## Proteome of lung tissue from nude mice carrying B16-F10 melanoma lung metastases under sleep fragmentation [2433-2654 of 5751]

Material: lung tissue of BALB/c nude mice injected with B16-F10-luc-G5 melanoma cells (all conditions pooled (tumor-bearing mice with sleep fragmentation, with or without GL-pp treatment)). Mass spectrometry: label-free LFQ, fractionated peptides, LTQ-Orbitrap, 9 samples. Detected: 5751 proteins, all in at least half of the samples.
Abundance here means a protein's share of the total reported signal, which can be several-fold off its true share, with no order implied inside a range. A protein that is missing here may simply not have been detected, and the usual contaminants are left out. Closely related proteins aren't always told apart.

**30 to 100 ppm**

| gene | protein id | description |
| --- | --- | --- |
| Apoo | Q9DCZ4 | MICOS complex subunit Mic26 |
| Arpp19 | P56212 | cAMP-regulated phosphoprotein 19 |
| Atp13a1 | Q9EPE9 | Endoplasmic reticulum transmembrane helix translocase |
| Cc2d1b | Q8BRN9 | Coiled-coil and C2 domain-containing protein 1B |
| Cdc42ep4 | Q9JM96 | Cdc42 effector protein 4 |
| Cfp | P11680 | Properdin |
| Chmp5 | Q9D7S9 | Charged multivesicular body protein 5 |
| Clta | O08585 | Clathrin light chain A |
| Cryl1 | Q99KP3 | Lambda-crystallin homolog |
| Ctdp1 | Q7TSG2 | RNA polymerase II subunit A C-terminal domain phosphatase |
| Emilin1 | Q99K41 | EMILIN-1 |
| Epb41l5 | Q8BGS1 | Band 4.1-like protein 5 |
| Hectd1 | Q69ZR2 | E3 ubiquitin-protein ligase HECTD1 |
| Ifi35 | Q9D8C4 | Interferon-induced 35 kDa protein homolog |
| Pgrmc1 | O55022 | Membrane-associated progesterone receptor component 1 |
| Prkca | P20444 | Protein kinase C alpha type |
| Ptgr2 | Q8VDQ1 | Prostaglandin reductase 2 |
| Rab38 | Q8QZZ8 | Ras-related protein Rab-38 |
| Rabep2 | Q91WG2 | Rab GTPase-binding effector protein 2 |
| Spag7 | Q7TNE3 | Sperm-associated antigen 7 |
| Sytl4 | Q9R0Q1 | Synaptotagmin-like protein 4 |
| Tapt1 | Q4VBD2 | Transmembrane anterior posterior transformation protein 1 |
| Vps4b | P46467 | Vacuolar protein sorting-associated protein 4B |
| Wdr11 | Q8K1X1 | WD repeat-containing protein 11 |
| Wdr77 | Q99J09 | Methylosome protein WDR77 |
| Wdr82 | Q8BFQ4 | WD repeat-containing protein 82 |

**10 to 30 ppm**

| gene | protein id | protein |
| --- | --- | --- |
| Aarsd1 | Q3THG9 | Alanyl-tRNA editing protein Aarsd1 |
| Acad10 | Q8K370 | Acyl-CoA dehydrogenase family member 10 |
| Acp6 | Q8BP40 | Lysophosphatidic acid phosphatase type 6 |
| Acsl3 | Q9CZW4 | Fatty acid CoA ligase Acsl3 |
| Actr10 | Q9QZB7 | Actin-related protein 10 |
| Agap3 | Q8VHH5 | Arf-GAP with GTPase, ANK repeat and PH domain-containing protein 3 |
| Akap8 | Q9DBR0 | A-kinase anchor protein 8 |
| Aldh1a2 | Q62148 | Retinal dehydrogenase 2 |
| Amdhd2 | Q8JZV7 | N-acetylglucosamine-6-phosphate deacetylase |
| Ano10 | Q8BH79 | Anoctamin-10 |
| Aoc3 | O70423 | Amine oxidase [copper-containing] 3 |
| Apex1 | P28352 | DNA repair nuclease/redox regulator APEX1 |
| Aprt | P08030 | Adenine phosphoribosyltransferase |
| Arid1a | A2BH40 | AT-rich interactive domain-containing protein 1A |
| Arl1 | P61211 | ADP-ribosylation factor-like protein 1 |
| Arl3 | Q9WUL7 | ADP-ribosylation factor-like protein 3 |
| Ass1 | P16460 | Argininosuccinate synthase |
| Atp5mf | P56135 | ATP synthase F(0) complex subunit f, mitochondrial |
| Babam2 | Q8K3W0 | BRISC and BRCA1-A complex member 2 |
| Baiap2l1 | Q9DBJ3 | BAR/IMD domain-containing adapter protein 2-like 1 |
| Baz1b | Q9Z277 | Tyrosine-protein kinase BAZ1B |
| Bola2 | Q8BGS2 | BolA-like protein 2 |
| Bysl | O54825 | Bystin |
| Bzw2 | Q91VK1 | eIF5-mimic protein 1 |
| Ccar1 | Q8CH18 | Cell division cycle and apoptosis regulator protein 1 |
| Ccdc93 | Q7TQK5 | Coiled-coil domain-containing protein 93 |
| Cd34 | Q64314 | Hematopoietic progenitor cell antigen CD34 |
| Cd9 | P40240 | CD9 antigen |
| Cdh1 | P09803 | Cadherin-1 |
| Cdk17 | Q8K0D0 | Cyclin-dependent kinase 17 |
| Cep170 | Q6A065 | Centrosomal protein of 170 kDa |
| Chi3l1 | Q61362 | Chitinase-3-like protein 1 |
| Chmp1b2 | Q9CQD4 | Charged multivesicular body protein 1B2 |
| Chmp2a | Q9DB34 | Charged multivesicular body protein 2a |
| Cmtr1 | Q9DBC3 | Cap-specific mRNA (nucleoside-2'-O-)-methyltransferase 1 |
| Cnpy4 | Q8BQ47 | Protein canopy homolog 4 |
| Cog4 | Q8R1U1 | Conserved oligomeric Golgi complex subunit 4 |
| Col14a1 | Q80X19 | Collagen alpha-1(XIV) chain |
| Col18a1 | P39061 | Collagen alpha-1(XVIII) chain |
| Cox15 | Q8BJ03 | Heme A synthase COX15 |
| Cpn2 | Q9DBB9 | Carboxypeptidase N subunit 2 |
| Creld2 | Q9CYA0 | Protein disulfide isomerase Creld2 |
| Cttnbp2nl | Q99LJ0 | CTTNBP2 N-terminal-like protein |
| Cul4b | A2A432 | Cullin-4B |
| Dcakd | Q8BHC4 | Dephospho-CoA kinase domain-containing protein |
| Dglucy | Q8BH86 | D-glutamate cyclase, mitochondrial |
| Dhodh | O35435 | Dihydroorotate dehydrogenase (quinone), mitochondrial |
| Dhx30 | Q99PU8 | ATP-dependent RNA helicase DHX30 |
| Dhx36 | Q8VHK9 | ATP-dependent DNA/RNA helicase DHX36 |
| Diaph2 | O70566 | Protein diaphanous homolog 2 |
| Dnajc10 | Q9DC23 | DnaJ homolog subfamily C member 10 |
| Dock4 | P59764 | Dedicator of cytokinesis protein 4 |
| Dpp7 | Q9ET22 | Dipeptidyl peptidase 2 |
| Dut | Q9CQ43 | Deoxyuridine 5'-triphosphate nucleotidohydrolase |
| Eif2b3 | B1AUN2 | Translation initiation factor eIF2B subunit gamma |
| Eif2b4 | Q61749 | Translation initiation factor eIF2B subunit delta |
| Elovl1 | Q9JLJ5 | Very long chain fatty acid elongase 1 |
| Exoc6b | A6H5Z3 | Exocyst complex component 6B |
| F10 | O88947 | Coagulation factor X |
| Fam136a | Q9CR98 | Protein FAM136A |
| Fbp2 | P70695 | Fructose-1,6-bisphosphatase isozyme 2 |
| Flot2 | Q60634 | Flotillin-2 |
| Ftsj3 | Q9DBE9 | pre-rRNA 2'-O-ribose RNA methyltransferase FTSJ3 |
| Fundc2 | Q9D6K8 | FUN14 domain-containing protein 2 |
| Fv4 | P11370 | Retrovirus-related Env polyprotein from Fv-4 locus |
| Gatad2a | Q8CHY6 | Transcriptional repressor p66 alpha |
| Gbp6 | L7N1X8 |  |
| Gemin5 | Q8BX17 | Gem-associated protein 5 |
| Git2 | Q9JLQ2 | ARF GTPase-activating protein GIT2 |
| Gm2a | Q60648 | Ganglioside GM2 activator |
| Gnl3 | Q8CI11 | Guanine nucleotide-binding protein-like 3 |
| Golga4 | Q91VW5 | Golgin subfamily A member 4 |
| Gorasp2 | Q99JX3 | Golgi reassembly-stacking protein 2 |
| Gulp1 | Q8K2A1 | PTB domain-containing engulfment adapter protein 1 |
| H1-1 | P43275 | Histone H1.1 |
| Hdac2 | P70288 | Histone deacetylase 2 |
| Hebp1 | Q9R257 | Heme-binding protein 1 |
| Herc4 | Q6PAV2 | Probable E3 ubiquitin-protein ligase HERC4 |
| Hexim1 | Q8R409 | Protein HEXIM1 |
| Hgsnat | Q3UDW8 | Heparan-alpha-glucosaminide N-acetyltransferase |
| Hmox1 | P14901 | Heme oxygenase 1 |
| Hspa2 | P17156 | Heat shock-related 70 kDa protein 2 |
| Ifit2 | Q64112 | Interferon-induced protein with tetratricopeptide repeats 2 |
| Ift22 | Q9DAI2 | Intraflagellar transport protein 22 homolog |
| Impdh1 | P50096 | Inosine-5'-monophosphate dehydrogenase 1 |
| Irf2bp2 | E9Q1P8 | Interferon regulatory factor 2-binding protein 2 |
| Itga2 | Q62469 | Integrin alpha-2 |
| Itga2b | Q9QUM0 | Integrin alpha-IIb |
| Itgam | P05555 | Integrin alpha-M |
| Kdsr | Q6GV12 | 3-ketodihydrosphingosine reductase |
| Kgd4 | Q9CQX8 | Alpha-ketoglutarate dehydrogenase component 4 |
| Kif11 | Q6P9P6 | Kinesin-like protein KIF11 |
| Lancl1 | O89112 | Glutathione S-transferase LANCL1 |
| Lrba | Q9ESE1 | Lipopolysaccharide-responsive and beige-like anchor protein |
| Lsm6 | P62313 | U6 snRNA-associated Sm-like protein LSm6 |
| Mcf2l | E9PY13 | Guanine nucleotide exchange factor DBS |
| Mdn1 | J3QMC5 | Midasin |
| Mindy2 | Q6PDI6 | Ubiquitin carboxyl-terminal hydrolase MINDY-2 |
| Misp3 | A0A087WQ89 | MISP family member 3 |
| Mki67 | E9PVX6 | Proliferation marker protein Ki-67 |
| Mroh1 | E0CZ22 | Maestro heat-like repeat-containing protein family member 1 |
| Mrpl53 | Q9D1H8 | Large ribosomal subunit protein mL53 |
| Msra | Q9D6Y7 | Mitochondrial peptide methionine sulfoxide reductase |
| Nadk2 | Q8C5H8 | NAD kinase 2, mitochondrial |
| Napg | Q9CWZ7 | Gamma-soluble NSF attachment protein |
| Nbea | Q9EPN1 | Neurobeachin |
| Nbeal2 | Q6ZQA0 | Neurobeachin-like protein 2 |
| Ncf2 | O70145 | Neutrophil cytosol factor 2 |
| Ndufab1 | Q9CR21 | Acyl carrier protein, mitochondrial |
| Npnt | Q91V88 | Nephronectin |
| Nup133 | Q8R0G9 | Nuclear pore complex protein Nup133 |
| Nxf1 | Q99JX7 | Nuclear RNA export factor 1 |
| Ogt | Q8CGY8 | UDP-N-acetylglucosamine--peptide N-acetylglucosaminyltransferase 110 kDa subunit |
| Ovca2 | Q9D7E3 | Esterase OVCA2 |
| P01679 | P01679 | Ig kappa chain V-VI region J539 |
| P01801 | P01801 | Ig heavy chain V-III region J606 |
| Pafah1b2 | Q61206 | Platelet-activating factor acetylhydrolase IB subunit alpha2 |
| Paip1 | Q8VE62 | Polyadenylate-binding protein-interacting protein 1 |
| Pals1 | Q9JLB2 | Protein PALS1 |
| Papola | Q61183 | Poly(A) polymerase alpha |
| Pbxip1 | Q3TVI8 | Pre-B-cell leukemia transcription factor-interacting protein 1 |
| Pdcd5 | P56812 | Programmed cell death protein 5 |
| Pdcd6 | P12815 | Programmed cell death protein 6 |
| Pdcl3 | Q8BVF2 | Phosducin-like protein 3 |
| Pex14 | Q9R0A0 | Peroxisomal membrane protein PEX14 |
| Pfdn6 | Q03958 | Prefoldin subunit 6 |
| Phldb2 | Q8K1N2 | Pleckstrin homology-like domain family B member 2 |
| Phpt1 | Q9DAK9 | 14 kDa phosphohistidine phosphatase |
| Pi4k2a | Q2TBE6 | Phosphatidylinositol 4-kinase type 2-alpha |
| Pkn1 | P70268 | Serine/threonine-protein kinase N1 |
| Plcg1 | Q62077 | 1-phosphatidylinositol 4,5-bisphosphate phosphodiesterase gamma-1 |
| Plin2 | P43883 | Perilipin-2 |
| Plrg1 | Q922V4 | Pleiotropic regulator 1 |
| Pnn | O35691 | Pinin |
| Pno1 | Q9CPS7 | RNA-binding protein PNO1 |
| Pola1 | P33609 | DNA polymerase alpha catalytic subunit |
| Pon2 | Q62086 | Serum paraoxonase/arylesterase 2 |
| Ppp1r21 | Q3TDD9 | Protein phosphatase 1 regulatory subunit 21 |
| Ppp4r3a | Q6P2K6 | Serine/threonine-protein phosphatase 4 regulatory subunit 3A |
| Ppp6r1 | Q7TSI3 | Serine/threonine-protein phosphatase 6 regulatory subunit 1 |
| Prorsd1 | Q9D820 | Prolyl-tRNA synthetase associated domain-containing protein 1 |
| Pspc1 | Q8R326 | Paraspeckle component 1 |
| Pum2 | Q80U58 | Pumilio homolog 2 |
| Rab11a | P62492 | Ras-related protein Rab-11A |
| Rab12 | P35283 | Ras-related protein Rab-12 |
| Rab27a | Q9ERI2 | Ras-related protein Rab-27A |
| Rab29 | Q91YQ1 | Ras-related protein Rab-7L1 |
| Rab3gap2 | Q8BMG7 | Rab3 GTPase-activating protein non-catalytic subunit |
| Rabgap1 | A2AWA9 | Rab GTPase-activating protein 1 |
| Rabggta | Q9JHK4 | Geranylgeranyl transferase type-2 subunit alpha |
| Rap2b/Rap2a | P61226 | Ras-related protein Rap-2b |
| Rbm17 | Q8JZX4 | Splicing factor 45 |
| Rfc3 | Q8R323 | Replication factor C subunit 3 |
| Rfk | Q8CFV9 | Riboflavin kinase |
| Ripor1 | Q68FE6 | Rho family-interacting cell polarization regulator 1 |
| Rprd1b | Q9CSU0 | Regulation of nuclear pre-mRNA domain-containing protein 1B |
| Rufy1 | Q8BIJ7 | RUN and FYVE domain-containing protein 1 |
| Scamp2 | Q9ERN0 | Secretory carrier-associated membrane protein 2 |
| Septin10 | Q8C650 | Septin-10 |
| Sgta | Q8BJU0 | Small glutamine-rich tetratricopeptide repeat-containing protein alpha |
| Siae | P70665 | Sialate O-acetylesterase |
| Smarca4 | Q3TKT4 | SWI/SNF-related matrix-associated actin-dependent regulator of chromatin subfamily A member 4 |
| Smpd2 | O70572 | Sphingomyelin phosphodiesterase 2 |
| Snx27 | Q3UHD6 | Sorting nexin-27 |
| Srsf3 | P84104 | Serine/arginine-rich splicing factor 3 |
| Srsf6 | Q3TWW8 | Serine/arginine-rich splicing factor 6 |
| Stim2 | P83093 | Stromal interaction molecule 2 |
| Stk38 | Q91VJ4 | Serine/threonine-protein kinase 38 |
| Sytl2 | Q99N50 | Synaptotagmin-like protein 2 |
| Tecr | Q9CY27 | Very-long-chain enoyl-CoA reductase |
| Tfg | Q9Z1A1 | TFG protein |
| Tkfc | Q8VC30 | Triokinase/FMN cyclase |
| Tm9sf4 | Q8BH24 | Transmembrane 9 superfamily member 4 |
| Tmed2 | Q9R0Q3 | Transmembrane emp24 domain-containing protein 2 |
| Tmem165 | P52875 | Putative divalent cation/proton antiporter TMEM165 |
| Tmem205 | Q91XE8 | Transmembrane protein 205 |
| Tmem214 | Q8BM55 | Transmembrane protein 214 |
| Tnxb | E9Q2T3 | Tenascin XB |
| Tom1 | O88746 | Target of Myb1 membrane trafficking protein |
| Tomm22 | Q9CPQ3 | Mitochondrial import receptor subunit TOM22 homolog |
| Top1 | Q04750 | DNA topoisomerase 1 |
| Tp53bp1 | P70399 | TP53-binding protein 1 |
| Trappc3 | O55013 | Trafficking protein particle complex subunit 3 |
| Uba5 | Q8VE47 | Ubiquitin-like modifier-activating enzyme 5 |
| Ube2i | P63280 | SUMO-conjugating enzyme UBC9 |
| Umps | P13439 | Uridine 5'-monophosphate synthase |
| Unc45a | Q99KD5 | Protein unc-45 homolog A |
| Upf2 | A2AT37 | Regulator of nonsense transcripts 2 |
| Uqcrh | P99028 | Cytochrome b-c1 complex subunit 6, mitochondrial |
| Usp24 | B1AY13 | Ubiquitin carboxyl-terminal hydrolase 24 |
| Vbp1 | P61759 | Prefoldin subunit 3 |
| Vps33a | Q9D2N9 | Vacuolar protein sorting-associated protein 33A |
| Washc5 | Q8C2E7 | WASH complex subunit 5 |
| Wdr5 | P61965 | WD repeat-containing protein 5 |
| Zc3h14 | Q8BJ05 | Zinc finger CCCH domain-containing protein 14 |
| Znfx1 | Q8R151 | NFX1-type zinc finger-containing protein 1 |